**Trypanosoma cruzi C4B63_16g163 Pyridoxal phosphate homeostasis protein**

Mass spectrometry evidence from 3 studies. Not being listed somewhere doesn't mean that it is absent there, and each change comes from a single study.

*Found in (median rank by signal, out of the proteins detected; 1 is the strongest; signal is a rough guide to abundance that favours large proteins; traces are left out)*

cultured cells — #660 of 3200 (1 study)
cultured cells (Trypanosoma cruzi with Rattus norvegicus) — #1600 of 3100 (1 study)
trypomastigotes — #1400 of 2300 (1 study)

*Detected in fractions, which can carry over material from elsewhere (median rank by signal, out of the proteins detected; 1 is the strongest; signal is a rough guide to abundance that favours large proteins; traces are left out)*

cultured cells, soluble fraction — #280 of 2000 (1 study)

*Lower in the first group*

Trypanosoma cruzi Sylvio X10 metacyclic trypomastigotes purified from culture vs Trypanosoma cruzi Sylvio X10 epimastigotes from axenic culture; metacyclic trypomastigotes vs epimastigotes: 2× (n=4)
Trypanosoma cruzi Sylvio X10 amastigotes purified from infected H9-C2 cardiomyocyte cultures vs Trypanosoma cruzi Sylvio X10 epimastigotes from axenic culture; amastigotes vs epimastigotes: 3.3× (n=4)
Trypanosoma cruzi Sylvio X10 cell culture-derived trypomastigotes from infected H9-C2 cardiomyocyte cultures vs Trypanosoma cruzi Sylvio X10 epimastigotes from axenic culture; cell-derived trypomastigotes vs epimastigotes: 2.4× (n=4)